4-Hydroxy-3-methylbenzoic acid

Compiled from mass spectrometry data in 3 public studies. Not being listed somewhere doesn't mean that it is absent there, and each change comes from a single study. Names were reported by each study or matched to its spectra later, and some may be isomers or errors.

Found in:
• cultured cells (Escherichia coli) — 1 study
• blood plasma (Homo sapiens) — 1 study

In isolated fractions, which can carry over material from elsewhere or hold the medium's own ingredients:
• reactor water, culture medium (microbial community) — 1 study